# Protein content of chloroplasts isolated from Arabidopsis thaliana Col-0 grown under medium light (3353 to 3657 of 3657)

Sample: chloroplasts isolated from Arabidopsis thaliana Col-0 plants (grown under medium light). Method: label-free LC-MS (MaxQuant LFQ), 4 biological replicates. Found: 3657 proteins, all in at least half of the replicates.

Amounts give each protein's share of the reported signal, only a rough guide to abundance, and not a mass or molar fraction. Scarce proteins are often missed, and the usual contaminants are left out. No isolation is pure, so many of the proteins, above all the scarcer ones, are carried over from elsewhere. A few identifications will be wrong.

Id,Name,Share (ppm),Found in,Annotated in
At1g01930,zinc finger protein-like protein,8.2,3/4,
ALA11/ALA9/ALA10,Probable phospholipid-transporting ATPase 11,8.2,3/4,membrane
MTERF6,"Transcription termination factor MTERF6, chloroplastic/mitochondrial",8.2,3/4,plastid and chloroplast
AT5G45500.8,RNI-like superfamily protein,8.2,3/4,
At4g25940/At5g57200,Putative clathrin assembly protein At4g25940,8.2,2/4,membrane and clathrin-coated pit
SECA2,"Protein translocase subunit SECA2, chloroplastic",8.2,4/4,plastid and chloroplast
COG2,Conserved oligomeric Golgi complex subunit 2,8.2,4/4,Golgi
At1g64330,myosin heavy chain-like protein,8.1,2/4,
KIN5D,Kinesin-like protein KIN-5D,8.1,3/4,cytoplasm and cytoskeleton
S-ACP-DES5/S-ACP-DES1,"Stearoyl-[acyl-carrier-protein] 9-desaturase 5, chloroplastic",8,2/4,plastid and chloroplast
At5g44820,Nucleotide-diphospho-sugar transferase family protein,8,3/4,
MDC12.19,Protein GET4,8,4/4,cytoplasm and cytosol
CYP18-2,Peptidyl-prolyl cis-trans isomerase CYP18-2,8,2/4,cytoplasm
AL2/AL1,PHD finger protein ALFIN-LIKE 2,7.9,2/4,nucleus
AT2G18770,P-loop containing nucleoside triphosphate hydrolases superfamily protein,7.9,3/4,
CFM2,"CRM-domain containing factor CFM2, chloroplastic",7.9,3/4,plastid and chloroplast
At5g14790,ARM repeat superfamily protein,7.9,3/4,
At4g24290,MACPF domain-containing protein At4g24290,7.8,3/4,
UBL5,Ubiquitin-like protein 5,7.8,2/4,cytoplasm
AT3G44190,FAD/NAD(P)-binding oxidoreductase family protein,7.7,2/4,
AT3G15290,3-hydroxyacyl-CoA dehydrogenase family protein,7.7,3/4,
At3g09350,Fes1A,7.7,2/4,
DHNAT1,"1,4-dihydroxy-2-naphthoyl-CoA thioesterase 1",7.7,2/4,peroxisome
ATS3A,Embryo-specific protein ATS3A,7.7,2/4,secreted
At1g13190,RNA-binding (RRM/RBD/RNP motifs) family protein,7.6,2/4,
KLCR2,Protein KINESIN LIGHT CHAIN-RELATED 2,7.6,3/4,
At5g58920,homeobox prospero protein,7.6,3/4,
DTX47,"Protein DETOXIFICATION 47, chloroplastic",7.6,2/4,plastid and chloroplast
PAE11,Pectin acetylesterase 11,7.5,2/4,secreted and cell wall
At2g41900,Zinc finger CCCH domain-containing protein 30,7.5,2/4,
MNS1,"Mannosyl-oligosaccharide 1,2-alpha-mannosidase MNS1",7.5,2/4,Golgi
VPS20.1,Vacuolar protein sorting-associated protein 20 homolog 1,7.5,4/4,endosome
AT3G19900,AT3G19900 protein,7.4,2/4,
CLH1,Chlorophyllase-1,7.4,2/4,cytoplasm and cytosol
AT5G45480.1,transmembrane protein%2C putative (DUF594),7.4,3/4,
GRIP,Protein GRIP,7.4,3/4,Golgi
At5g58800,Probable NAD(P)H dehydrogenase (quinone) FQR1-like 3,7.4,2/4,
UGT75B1,UDP-glycosyltransferase 75B1,7.3,2/4,cytoplasm and perinuclear region
PXM16,"Insulin-degrading enzyme-like 1, peroxisomal",7.3,3/4,peroxisome
STIPL1,Septin and tuftelin-interacting protein 1 homolog 1,7.3,3/4,nucleus
CDS5,"Phosphatidate cytidylyltransferase 5, chloroplastic",7.3,3/4,plastid and chloroplast
At4g32900,Peptidyl-tRNA hydrolase II (PTH2) family protein,7.2,2/4,
MPP10,M phase phosphoprotein 10,7.2,4/4,nucleus and nucleolus
AT1G53760,K+-H+ exchange-like protein,7.2,2/4,
At5g53140,Probable protein phosphatase 2C 76,7.1,2/4,
NUP88,Nuclear pore complex protein NUP88,7.1,3/4,nucleus and nuclear pore complex
At3g62240,RING/U-box superfamily protein,7.1,2/4,
At2g44230,At2g44230/F4I1.4,7.1,2/4,
SD16,Receptor-like serine/threonine-protein kinase SD1-6,7,3/4,cell membrane
HIR1,Hypersensitive-induced response protein 1,7,2/4,cell membrane
RABE1D/RABE1E,Ras-related protein RABE1d,7,2/4,Golgi and cell membrane
At2g28360,SIT4 phosphatase-associated family protein,7,3/4,
AT1G73650,3-oxo-5-alpha-steroid 4-dehydrogenase (DUF1295),6.9,2/4,
MNS3,"Mannosyl-oligosaccharide 1,2-alpha-mannosidase MNS3",6.8,3/4,Golgi
UBA2A,UBP1-associated protein 2A,6.8,3/4,nucleus
ADK2,Adenylate kinase 3,6.8,3/4,cytoplasm
CPN60B3,"Chaperonin 60 subunit beta 3, chloroplastic",6.8,2/4,plastid and chloroplast
AT1G23170,transmembrane protein (Protein of unknown function DUF2359%2C transmembrane),6.8,4/4,
HSP90-1,Heat shock protein 90-1,6.7,4/4,cytoplasm
ZOP1,Zinc finger protein ZOP1,6.7,2/4,nucleus and cajal body
STY13,Serine/threonine-protein kinase STY13,6.7,3/4,
AT2G23370,cyclin delta-3,6.7,3/4,
TRS130,Trafficking protein particle complex II-specific subunit 130 homolog,6.7,3/4,Golgi and early endosome
PNP2,"Polyribonucleotide nucleotidyltransferase 2, mitochondrial",6.7,3/4,mitochondrion
HDT3,Histone deacetylase HDT3,6.6,2/4,nucleus and nucleolus
HSP90-4,Heat shock protein 90-4,6.6,4/4,cytoplasm
PHF1,SEC12-like protein 1,6.6,2/4,endoplasmic reticulum
At5g08100,Isoaspartyl peptidase/L-asparaginase 1,6.5,2/4,
PRMT14/PRMT13,Probable histone-arginine methyltransferase 1.4,6.5,4/4,nucleus and cytoplasm
TON1A,Protein TONNEAU 1a,6.5,3/4,cytoplasm and cytoskeleton
neoAT3G22840.11,,6.5,2/4,
At3g04480,endoribonuclease,6.5,2/4,
THY-2,Bifunctional dihydrofolate reductase-thymidylate synthase 2,6.5,3/4,
At4g17830,Acetylornithine deacetylase,6.5,2/4,
AT1G56700,Peptidase C15%2C pyroglutamyl peptidase I-like protein,6.4,2/4,
TIM14-1,Mitochondrial import inner membrane translocase subunit TIM14-1,6.4,3/4,mitochondrion
BAG4,BAG family molecular chaperone regulator 4,6.4,2/4,
At4g14600/At1g29060,Bet1-like protein At4g14600,6.3,2/4,Golgi and endoplasmic reticulum
At1g64500,Glutaredoxin family protein,6.3,2/4,
UGT89A2,UDP-glycosyltransferase 89A2,6.3,2/4,
AT2G23390,acyl-CoA,6.3,2/4,
GSTU5,Glutathione S-transferase U5,6.3,3/4,cytoplasm and cytosol
neoAT5G22340.11,NF-kappa-B inhibitor-like protein,6.2,2/4,
OTP51,"Pentatricopeptide repeat-containing protein At2g15820, chloroplastic",6.2,2/4,plastid and chloroplast
At1g17360,LOW protein: protein phosphatase 1 regulatory subunit-like protein,6.2,3/4,
At4g19610,nucleotide/nucleic acid binding protein,6.2,2/4,
AT5G59730,exocyst subunit exo70 family protein H7,6.2,2/4,
SBT1.7,Subtilisin-like protease SBT1.7,6.2,2/4,secreted and cell wall
TRS120,Trafficking protein particle complex II-specific subunit 120 homolog,6.2,2/4,Golgi and early endosome
AT1G73170,P-loop containing nucleoside triphosphate hydrolases superfamily protein,6.1,2/4,
G6PD1,"Glucose-6-phosphate 1-dehydrogenase 1, chloroplastic",6.1,2/4,plastid and chloroplast
At4g09580,Uncharacterized membrane protein At4g09580,6.1,2/4,membrane
ATG8A/ATG8F/ATG8E/…,Autophagy-related protein 8a,6.1,2/4,cytoplasmic vesicle and autophagosome membrane
HMGB7,High mobility group B protein 7,6.1,2/4,nucleus
AT2G31060,EMBRYO DEFECTIVE 2785,6,2/4,
NTRC,NADPH-dependent thioredoxin reductase 3,6,3/4,plastid and chloroplast
At5g39980,"Pentatricopeptide repeat-containing protein At5g39980, chloroplastic",5.9,3/4,plastid and chloroplast
AT3G19010,2-oxoglutarate (2OG) and Fe(II)-dependent oxygenase superfamily protein,5.9,3/4,
AT3G51100,altered inheritance of mitochondria protein,5.9,2/4,
RBR1,Retinoblastoma-related protein 1,5.8,3/4,nucleus
CYP71B28,Cytochrome P450 71B28,5.8,2/4,membrane
IF3-4,"Translation initiation factor IF3-4, chloroplastic",5.7,4/4,plastid and chloroplast
IF3-1,"Translation initiation factor IF3-1, mitochondrial",5.7,3/4,mitochondrion
AT2G03140,alpha/beta-Hydrolases superfamily protein,5.7,2/4,
AT3G12650,transmembrane protein,5.7,2/4,
VAR3,"Zinc finger protein VAR3, chloroplastic",5.6,2/4,plastid and chloroplast
AT4G37660,Ribosomal protein L12/ ATP-dependent Clp protease adaptor protein ClpS family protein,5.6,4/4,
YSL6/YSL4,Probable metal-nicotianamine transporter YSL6,5.5,2/4,membrane
PFD5,Prefoldin subunit 5,5.5,2/4,cytoplasm and nucleus
GSTU17,Glutathione S-transferase U17,5.5,2/4,cytoplasm and cytosol
At1g43910/At3g50940/At5g17730/…,AAA-ATPase At1g43910,5.5,3/4,membrane
GSTU13,Glutathione S-transferase U13,5.4,2/4,cytoplasm and cytosol
AT5G04885,Glycosyl hydrolase family protein,5.4,2/4,
At5g63180/At4g24780/At1g67750/…,Probable pectate lyase 22,5.4,2/4,
At5g49530,SIN-like family protein,5.4,2/4,
At3g18940,clast3-like protein,5.4,4/4,
ALDH22A1,Aldehyde dehydrogenase 22A1,5.3,2/4,secreted
SK2/SK1,"Shikimate kinase 2, chloroplastic",5.3,2/4,plastid and chloroplast
CLPX3,"CLP protease regulatory subunit CLPX3, mitochondrial",5.2,3/4,mitochondrion
OTU1,OVARIAN TUMOR DOMAIN-containing deubiquitinating enzyme 1,5.2,2/4,
TOC120,"Translocase of chloroplast 120, chloroplastic",5.2,2/4,plastid and chloroplast
AT1G80940,Snf1 kinase interactor-like protein,5.1,2/4,
At4g37920,Uncharacterized protein At4g37920,5.1,2/4,
RPT4B,26S proteasome regulatory subunit S10B homolog B,5.1,2/4,cytoplasm and nucleus
FHIT,Bifunctional bis(5'-adenosyl)-triphosphatase/adenylylsulfatase FHIT,5.1,3/4,
CINV1/CINV2,Alkaline/neutral invertase CINV1,5,2/4,cytoplasm and cytosol
BRM,ATP-dependent helicase BRM,5,2/4,nucleus
At1g01630,Sec14p-like phosphatidylinositol transfer family protein,5,2/4,
HDT4,Histone deacetylase HDT4,5,2/4,nucleus and nucleolus
AT3G04490,exportin-4 protein,5,2/4,
PMI2,Protein PLASTID MOVEMENT IMPAIRED 2,5,2/4,cytoplasm
ASK3,Shaggy-related protein kinase gamma,4.9,3/4,cytoplasm and cell cortex
AT3G15180,ARM repeat superfamily protein,4.9,2/4,
SBT1.6,Subtilisin-like protease SBT1.6,4.9,3/4,
At1g30680,"Twinkle homolog protein, chloroplastic/mitochondrial",4.9,2/4,plastid and chloroplast
RH47,"DEAD-box ATP-dependent RNA helicase 47, mitochondrial",4.9,3/4,mitochondrion
AT4G36945,PLC-like phosphodiesterases superfamily protein,4.9,2/4,
APL3,"Glucose-1-phosphate adenylyltransferase large subunit 3, chloroplastic",4.9,2/4,plastid and chloroplast
GGP1,Gamma-glutamyl peptidase 1,4.8,4/4,cytoplasm and cytosol
FRO6/FRO7,Ferric reduction oxidase 6,4.8,2/4,cell membrane
At5g13770,"Pentatricopeptide repeat-containing protein At5g13770, chloroplastic",4.8,2/4,plastid and chloroplast
AT5G22320,Leucine-rich repeat (LRR) family protein,4.8,3/4,
VTC2,GDP-L-galactose phosphorylase 1,4.7,2/4,cytoplasm and nucleus
DDL,FHA domain-containing protein DDL,4.7,2/4,nucleus
PUMY,Pseudouridine-5'-phosphate glycosidase,4.7,2/4,peroxisome
RPP13,Disease resistance protein RPP13,4.6,2/4,
AT3G04820,Pseudouridine synthase family protein,4.6,2/4,
At4g16580,Probable protein phosphatase 2C 55,4.6,2/4,
IQM3,IQ domain-containing protein IQM3,4.6,3/4,cytoplasm and nucleus
NOP2C,rRNA (cytosine-C(5))-methyltransferase NOP2C,4.5,2/4,nucleus and nucleolus
ZW10,Centromere/kinetochore protein zw10 homolog,4.5,2/4,cytoplasm and cytoskeleton
At5g14050,U3 small nucleolar RNA-associated protein 18 homolog,4.5,2/4,nucleus and nucleolus
At5g58110,chaperone binding / ATPase activator,4.5,3/4,
At3g03940,Protein kinase family protein,4.5,2/4,
EMB514,Protein EMBRYO DEFECTIVE 514,4.5,2/4,nucleus
AT5G16930,AAA-type ATPase family protein,4.5,3/4,
AT2G41490,UDP-glcnac-adolichol phosphate glcnac-1-p-transferase,4.5,2/4,
RH24,DEAD-box ATP-dependent RNA helicase 24,4.5,2/4,
HRD3A,ERAD-associated E3 ubiquitin-protein ligase component HRD3A,4.4,2/4,endoplasmic reticulum
AT3G01810,EEIG1/EHBP1 protein amino-terminal domain protein,4.4,2/4,
AT3G12915.1,Ribosomal protein S5/Elongation factor G/III/V family protein,4.4,2/4,
AT1G66070,Translation initiation factor eIF3 subunit,4.4,3/4,
TOPP3,Serine/threonine-protein phosphatase PP1 isozyme 3,4.4,3/4,nucleus and cytoplasm
MAP70.1,Microtubule-associated protein 70-1,4.3,3/4,cytoplasm and cytoskeleton
AT3G07810,RNA-binding (RRM/RBD/RNP motifs) family protein,4.3,2/4,
ABCG11,ABC transporter G family member 11,4.3,2/4,cell membrane
RBL9,"RHOMBOID-like protein 9, chloroplastic",4.3,2/4,plastid and chloroplast
CER2,Protein ECERIFERUM 2,4.3,3/4,endoplasmic reticulum and nucleus
At1g48650,DExH-box ATP-dependent RNA helicase DExH3,4.3,2/4,
AT2G39670,Radical SAM superfamily protein,4.3,2/4,
KPHMT2,"3-methyl-2-oxobutanoate hydroxymethyltransferase 2, mitochondrial",4.3,4/4,mitochondrion
PAS1,Peptidyl-prolyl cis-trans isomerase PASTICCINO1,4.3,2/4,endoplasmic reticulum and cytoplasm
LAP2,"Leucine aminopeptidase 2, chloroplastic",4.2,2/4,plastid and chloroplast
AIR9,187-kDa microtubule-associated protein AIR9,4.2,2/4,cytoplasm and cell cortex
At3g59840,allyl alcohol dehydrogenase-like protein,4.2,2/4,
AT3G55600,Membrane fusion protein Use1,4.2,2/4,
RABA1G,Ras-related protein RABA1g,4.2,2/4,cell membrane
PUMP3,Mitochondrial uncoupling protein 3,4.2,2/4,mitochondrion
AT3G27180,S-adenosyl-L-methionine-dependent methyltransferases superfamily protein,4.2,2/4,
RFNR1/RFNR2,"Ferredoxin--NADP reductase, root isozyme 1, chloroplastic",4.2,2/4,plastid and chloroplast
AT4G01290,chorismate synthase,4.2,2/4,
At1g67900,BTB/POZ domain-containing protein At1g67900,4.2,2/4,
P4H10,Probable prolyl 4-hydroxylase 10,4.1,2/4,endoplasmic reticulum
AT4G11410,NAD(P)-binding Rossmann-fold superfamily protein,4,2/4,
GT-2,Trihelix transcription factor GT-2,4,2/4,nucleus
GET3C,ATPase GET3C,4,2/4,mitochondrion
PUR5,"Phosphoribosylformylglycinamidine cyclo-ligase, chloroplastic",4,2/4,plastid and chloroplast
TFCD,Tubulin-folding cofactor D,3.9,2/4,
AT5G10160,Thioesterase superfamily protein,3.9,2/4,
IDN2,Protein INVOLVED IN DE NOVO 2,3.9,2/4,
AT3G23900,RNA recognition motif (RRM)-containing protein,3.9,2/4,
AT4G00800.2,,3.8,2/4,
NRPB5A,DNA-directed RNA polymerases II and IV subunit 5A,3.8,2/4,nucleus
SWEETIE,Protein SWEETIE,3.8,2/4,
At4g38760,nucleoporin (DUF3414),3.8,2/4,
At3g18790,pre-mRNA-splicing factor ISY1-like protein,3.8,2/4,
PERK1/PERK3,Proline-rich receptor-like protein kinase PERK1,3.8,2/4,cell membrane
AT4G39420,spatacsin carboxy-terminus protein,3.7,2/4,
AT1G55840,Sec14p-like phosphatidylinositol transfer family protein,3.7,2/4,
At3g28510,AAA-ATPase At3g28510,3.7,2/4,membrane
TIM,"Triosephosphate isomerase, chloroplastic",3.7,2/4,plastid and chloroplast
VPS37-1,Vacuolar protein-sorting-associated protein 37 homolog 1,3.7,2/4,endosome
AHP2,Histidine-containing phosphotransfer protein 2,3.7,2/4,cytoplasm and cytosol
At1g09520,(thale cress) hypothetical protein,3.7,2/4,
DPMS1,Dolichol-phosphate mannosyltransferase subunit 1,3.7,2/4,endoplasmic reticulum
At2g20050/At2g20040,Protein phosphatase 2C and cyclic nucleotide-binding/kinase domain-containing protein,3.7,2/4,
At2g30105,LRR repeats and ubiquitin-like domain-containing protein At2g30105,3.6,3/4,
SPL2,E3 ubiquitin-protein ligase SPL2,3.6,2/4,plastid and chloroplast
AT1G48110,evolutionarily conserved C-terminal region 7,3.6,2/4,
MP3,Probable steroid-binding protein 3,3.6,2/4,nucleus
CP31B,"RNA-binding protein CP31B, chloroplastic",3.5,2/4,plastid and chloroplast
KIN11,SNF1-related protein kinase catalytic subunit alpha KIN11,3.5,4/4,plastid and chloroplast
AT3G29400.1,exocyst subunit exo70 family protein E1,3.4,2/4,
RH30,DEAD-box ATP-dependent RNA helicase 30,3.4,2/4,nucleus
At4g09670,Uncharacterized oxidoreductase At4g09670,3.4,2/4,
FPP6,Filament-like plant protein 6,3.3,2/4,
PMM,Phosphomannomutase,3.3,2/4,cytoplasm
WAV2,Alpha/beta hydrolase domain-containing protein WAV2,3.3,4/4,cell membrane
RECA,"DNA repair protein recA homolog 1, chloroplastic",3.3,2/4,plastid and chloroplast
THY-1,Bifunctional dihydrofolate reductase-thymidylate synthase 1,3.3,2/4,
AT5G23590,DNAJ heat shock N-terminal domain-containing protein,3.3,2/4,
AT5G46840.2,RNA-binding (RRM/RBD/RNP motifs) family protein,3.3,2/4,
AT4G36210,transmembrane/coiled-coil protein (DUF726),3.2,2/4,
SUR1,S-alkyl-thiohydroximate lyase SUR1,3.1,3/4,
RAP,"RAP domain-containing protein, chloroplastic",3.1,2/4,plastid and chloroplast
THO1,THO complex subunit 1,3.1,2/4,nucleus
TPS8,"Probable alpha,alpha-trehalose-phosphate synthase [UDP-forming] 8",3.1,2/4,
At5g27760,Hypoxia-responsive family protein,3.1,2/4,
GLY3,"Persulfide dioxygenase ETHE1 homolog, mitochondrial",3,2/4,mitochondrion
CDC73,Protein CDC73 homolog,3,2/4,nucleus
neoAT1G25570.11,Di-glucose binding protein with Leucine-rich repeat domain-containing protein,3,2/4,
AT5G18420,CCR4-NOT transcription complex subunit,2.9,2/4,
LACS2,Long chain acyl-CoA synthetase 2,2.9,2/4,endoplasmic reticulum
PLP3B,Thioredoxin domain-containing protein PLP3B,2.9,3/4,cytoplasm and nucleus
At1g16350,Inosine-5'-monophosphate dehydrogenase 2,2.9,2/4,cytoplasm
TOL3,TOM1-like protein 3,2.9,2/4,membrane
AT1G15730,Cobalamin biosynthesis CobW-like protein,2.8,2/4,
HINT4,Bifunctional adenosine 5'-phosphosulfate phosphorylase/adenylylsulfatase HINT4,2.8,2/4,peroxisome
OTC,"Ornithine transcarbamylase, chloroplastic",2.8,2/4,plastid and chloroplast
CSN5A,COP9 signalosome complex subunit 5a,2.8,2/4,cytoplasm and nucleus
AT3G48200,transmembrane protein,2.8,2/4,
AT5G53310,myosin heavy chain-like protein,2.8,2/4,
SYD,Chromatin structure-remodeling complex protein SYD,2.8,2/4,cytoplasm and nucleus
BTAF1,TATA-binding protein-associated factor BTAF1,2.8,2/4,nucleus
PFD1,Prefoldin subunit 1,2.7,2/4,cytoplasm and nucleus
At5g52970,"Thylakoid lumenal 15.0 kDa protein 2, chloroplastic",2.7,2/4,plastid and chloroplast
GLN1-2,Glutamine synthetase cytosolic isozyme 1-2,2.7,2/4,cytoplasm
AT3G29240,PPR containing protein (DUF179),2.7,2/4,
At5g17010/At3g03090,D-xylose-proton symporter-like 2,2.7,3/4,membrane
PDF1A,"Peptide deformylase 1A, chloroplastic/mitochondrial",2.7,2/4,plastid and chloroplast
RD21B,Probable cysteine protease RD21B,2.6,2/4,
VPS18,Vacuolar sorting protein 18,2.6,2/4,endosome membrane and vacuole
At3g57050,"Cystathionine beta-lyase, chloroplastic",2.6,2/4,plastid and chloroplast
AT3G08780,BRISC complex subunit Abro1-like protein,2.6,2/4,
NUP214,Nuclear pore complex protein NUP214,2.5,2/4,nucleus and nuclear pore complex
CER1,Very-long-chain aldehyde decarbonylase CER1,2.5,2/4,endoplasmic reticulum
TPS7,"Probable alpha,alpha-trehalose-phosphate synthase [UDP-forming] 7",2.5,2/4,
ABCG40,ABC transporter G family member 40,2.5,3/4,cell membrane
AT3G21300,RNA methyltransferase family protein,2.5,2/4,
At5g16210,HEAT repeat-containing protein,2.5,2/4,
At5g10060,ENTH/VHS family protein,2.4,2/4,
RABC2A,Ras-related protein RABC2a,2.4,2/4,cell membrane and cytoplasm
At3g60360,Probable U3 small nucleolar RNA-associated protein 11,2.4,2/4,nucleus and nucleolus
AT5G19130,GPI transamidase component family protein / Gaa1-like family protein,2.4,2/4,
At1g78200,Probable protein phosphatase 2C 17,2.3,2/4,
At5g16400,"Thioredoxin F2, chloroplastic",2.3,2/4,plastid and chloroplast
RPP1B,Large ribosomal subunit protein P1z,2.3,2/4,
RPS24A,Small ribosomal subunit protein eS24z,2.3,2/4,
SCYL2B,SCY1-like protein 2 B,2.3,2/4,Golgi and prevacuolar compartment membrane
SC35,Serine/arginine-rich splicing factor SC35,2.2,2/4,nucleus
At2g44730,Alcohol dehydrogenase transcription factor Myb/SANT-like family protein,2.2,2/4,
At1g20430,Uncharacterized protein,2.2,3/4,
BPG2,"GTP-binding protein BRASSINAZOLE INSENSITIVE PALE GREEN 2, chloroplastic",2.1,2/4,plastid and chloroplast
AT4G39820,Tetratricopeptide repeat (TPR)-like superfamily protein,2.1,2/4,
At2g42770,Peroxisomal membrane 22 kDa (Mpv17/PMP22) family protein,2,2/4,
PSAT1,"Phosphoserine aminotransferase 1, chloroplastic",2,2/4,plastid and chloroplast
DDB1A,DNA damage-binding protein 1a,2,2/4,cytoplasm and nucleus
PDX2,Probable pyridoxal 5'-phosphate synthase subunit PDX2,2,2/4,cytoplasm
PKL,CHD3-type chromatin-remodeling factor PICKLE,1.9,2/4,nucleus
AT5G08500,Transmembrane CLPTM1 family protein,1.9,2/4,
At1g25375,Metallo-hydrolase/oxidoreductase superfamily protein,1.8,2/4,
UBP23,Ubiquitin carboxyl-terminal hydrolase 23,1.8,2/4,
VPS45,Vacuolar protein sorting-associated protein 45 homolog,1.8,2/4,Golgi and early endosome
At4g01210,glycosyl transferase family 1 protein,1.8,2/4,
IPUT1,Inositol phosphorylceramide glucuronosyltransferase 1,1.8,2/4,Golgi
AT3G60810,DUF1499 family protein,1.7,2/4,
DLD,"D-lactate dehydrogenase [cytochrome], mitochondrial",1.6,2/4,mitochondrion
PFD3,Prefoldin subunit 3,1.6,2/4,cytoplasm and nucleus
neoAT2G42450.11,alpha/beta-Hydrolases superfamily protein,1.5,2/4,
SAG101,Senescence-associated carboxylesterase 101,1.5,2/4,membrane and nucleus
PCMP-H66,"Pentatricopeptide repeat-containing protein At2g15690, mitochondrial",1.5,2/4,mitochondrion
AT1G45688.2,companion of cellulose synthase 1,1.3,2/4,
AT1G70820,phosphoglucomutase%2C putative / glucose phosphomutase,1.3,2/4,
AOX4,"Ubiquinol oxidase 4, chloroplastic/chromoplastic",1.3,2/4,plastid and chloroplast
MOCS3,Adenylyltransferase and sulfurtransferase MOCS3,1.3,2/4,cytoplasm
neoAT1G03220.11,Eukaryotic aspartyl protease family protein,1.2,2/4,
At1g18440,"Peptidyl-tRNA hydrolase, chloroplastic",1.2,2/4,plastid and chloroplast
PVA22,Vesicle-associated protein 2-2,1.1,2/4,endoplasmic reticulum
AT5G14460,Pseudouridine synthase family protein,0.9,2/4,
INVE,"Alkaline/neutral invertase E, chloroplastic",0.86,2/4,plastid and chloroplast
WAVE5,Scar-like domain-containing protein WAVE 5,0.8,2/4,
At1g26170,ARM repeat superfamily protein,0.76,2/4,
TPR4,Topless-related protein 4,0.71,2/4,nucleus
IPS1/IPS2/IPS3,Inositol-3-phosphate synthase isozyme 1,0.64,2/4,cytoplasm and cytosol
AT3G17900,heat-inducible transcription repressor,0.56,2/4,